GTF2H2C, General transcription factor IIH subunit 2-like protein in Homo sapiens [Q6P1K8]

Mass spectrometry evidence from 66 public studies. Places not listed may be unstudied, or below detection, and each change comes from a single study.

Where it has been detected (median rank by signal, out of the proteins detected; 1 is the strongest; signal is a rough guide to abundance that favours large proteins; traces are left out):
* trophectoderm-like cells | no. 2800 of 8600 (1 study)
* induced pluripotent stem cells | no. 2900 of 7900 (5 studies, 1500 to 4200)
* SU.86.86 cells | no. 3000 of 7900 (1 study)
* HEK293T cells | no. 3200 of 8300 (4 studies, 1400 to 4400)
* HEK293 cells | no. 3200 of 7700 (6 studies, 2100 to 5200)
* SW620 cells | no. 3100 of 6800 (1 study)
* Jurkat cells | no. 3300 of 6800 (3 studies, 1700 to 3900)
* KYSE-270 cells | no. 3600 of 8300 (1 study)
* brain | no. 2800 of 5100 (1 study)
* PC-3 cells | no. 3800 of 9000 (1 study)
* PANC-1 cells | no. 3700 of 8400 (1 study)
* GAMG cells | no. 3300 of 6600 (1 study)
* KM12C cells | no. 3400 of 6800 (1 study)
* CD4+ T cells | no. 3600 of 7700 (1 study)
* MelJuSo cells | no. 3400 of 6700 (1 study)
* HCCLM3 cells | no. 3200 of 5800 (1 study)
* LM2 cells | no. 3600 of 7400 (1 study)
* T-REx-293 cells | no. 4000 of 8900 (1 study)
* MCF7 cells | no. 3600 of 7200 (3 studies, 2000 to 3900)
* KM12SM cells | no. 3500 of 6700 (1 study)
* kidney tubular epithelial cells | no. 4100 of 9200 (1 study)
* A549-ACE2 cells | no. 3400 of 6300 (1 study)
* A549-ACE2 cells (Homo sapiens with Severe acute respiratory syndrome coronavirus 2) | no. 3400 of 6300 (1 study)
* HCT116 cells | no. 3600 of 6700 (3 studies, 3500 to 3600)
* BT-20 cells | no. 4000 of 8100 (1 study)
* glioma stem cells | no. 3700 of 7000 (1 study)
* H1299 cells | no. 3900 of 7500 (2 studies, 3200 to 4600)
* endothelial colony forming cells | no. 4100 of 8300 (1 study)
* memory T cells | no. 3400 of 5500 (1 study)
* Ewing sarcoma cells | no. 3900 of 7300 (1 study)
* CD34+ hematopoietic stem/progenitor cells | no. 3800 of 7000 (1 study)
* Flp-In T-REx 293 cells | no. 4200 of 8300 (1 study)
* fibroblasts (Homo sapiens with Human betaherpesvirus 5) | no. 3900 of 6900 (1 study)
* MDA-MB-231 cells | no. 3300 of 4900 (3 studies, 2800 to 4200)
* fibroblasts | no. 4100 of 7300 (3 studies, 3200 to 4500)
* cervical squamous cell carcinoma cells | no. 3800 of 6300 (1 study)
* NCI-H2030 cells | no. 3800 of 6200 (1 study)
* fibroblasts (Homo sapiens with Murine respirovirus) | no. 4200 of 7300 (1 study)
* SH-SY5Y cells | no. 4100 of 6900 (2 studies, 3900 to 4300)
* naive T cells | no. 3700 of 5400 (1 study)
* A549 cells (Homo sapiens with Human adenovirus C serotype 5) | no. 3700 of 5600 (1 study)
* mesenchymal stem cells | no. 4400 of 7500 (1 study)
* HAP1 cells | no. 3900 of 6100 (2 studies, 3400 to 4500)
* SK-MEL-2 cells | no. 4200 of 6600 (1 study)
* fibroblasts (Homo sapiens with human cytomegalovirus) | no. 4200 of 6600 (1 study)
* BE(2)-C cells | no. 4400 of 7400 (1 study)
* HepG2 cells | no. 4400 of 6900 (4 studies, 2600 to 4700)
* TT cells | no. 4700 of 8100 (1 study)
* HFFF-TERT fibroblasts (Homo sapiens with human cytomegalovirus) | no. 4600 of 7300 (1 study)
* induced neurons | no. 5100 of 8700 (2 studies, 4600 to 5700)
* COR-L24 cells | no. 5100 of 8500 (1 study)
* Hep3B2.1-7 cells | no. 4500 of 6600 (1 study)
* embryonic stem cells | no. 5400 of 9000 (1 study)
* embryoid bodies | no. 5600 of 9000 (1 study)
* foreskin fibroblasts | no. 5600 of 9000 (1 study)
* OPM-2 cells | no. 5300 of 8100 (1 study)
* LP-1 cells | no. 5600 of 8100 (1 study)

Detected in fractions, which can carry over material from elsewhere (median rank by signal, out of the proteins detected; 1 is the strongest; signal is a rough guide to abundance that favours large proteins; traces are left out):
* HEK293 cells, chromatin | no. 1100 of 4500 (1 study)

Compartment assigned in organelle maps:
* nucleus | SGBS preadipocytes

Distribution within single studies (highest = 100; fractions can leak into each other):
* SU.86.86 cells 100, KYSE-270 cells 76, TT cells 36, COR-L24 cells 31

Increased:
* human UM-Chor1 chordoma cells expressing Cas9; TBXT-inhibiting DARPin D4 vs control DARPin E3_5, both with IGFBP3 knockout: 1.8× (n=3)

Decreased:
* human gingival fibroblasts cultured in vitro; HSV-1 infection 72 h vs 0 h: 1.7× (n=3)
* human hiPSC-derived Ngn2-induced neurons vs human hiPSCs; Ngn2-induced neurons (18 days) vs hiPSCs: 4.7× (n=2)
* human iPSC-derived cells carrying doxycycline-inducible NGN2, cultured feeder-free; day 7 of neuronal induction vs undifferentiated iPSCs: 1.9× (n=3)
* human iPSC-derived cells carrying doxycycline-inducible NGN2, cultured feeder-free; day 14 of neuronal induction vs undifferentiated iPSCs: 1.9× (n=3)
* human SU-DHL-6 diffuse large B cell lymphoma cells; DOT1L inhibitor plus EZH2 inhibitor vs DMSO: 1.6× (n=4)

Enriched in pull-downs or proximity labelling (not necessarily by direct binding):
* anti-IGF2BP3 or control IgG immunoprecipitates from human HCT116 cells; anti-IGF2BP3 pull-down vs control IgG, DMSO vehicle: quantified only in IGF2BP3 DMSO (n=3)
* anti-IGF2BP3 or control IgG immunoprecipitates from human HCT116 cells; anti-IGF2BP3 pull-down with RNase wash vs control IgG, DMSO vehicle: quantified only in IGF2BP3 DMSO RNase (n=3)

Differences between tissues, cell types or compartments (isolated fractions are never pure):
* Homo sapiens; hiPS cells vs HEK293 cells, both carrying inducible KRAB-dCas9: 4.1× lower (n=3)